## col2a1b Collagen type II, alpha-1b, Danio rerio [L0S5L0]

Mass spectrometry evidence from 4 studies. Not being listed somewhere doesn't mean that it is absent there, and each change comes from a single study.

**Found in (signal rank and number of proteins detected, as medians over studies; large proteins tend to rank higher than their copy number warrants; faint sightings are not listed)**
eye: rank 200 of 560 (1 study)
PAC2 cells: rank 2400 of 6400 (1 study)
larval trunk: rank 2400 of 5700 (1 study)
larva: rank 3400 of 6000 (1 study)

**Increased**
day 14 (stationary phase) vs day 8 (exponential phase), in zebrafish PAC2 embryonic cell line cultured cells: 5.8-fold (n=4)
day 18 (early stationary phase) vs day 7 (mid-exponential phase), in zebrafish PAC2 embryonic cell line cultured cells: 12-fold (n=3)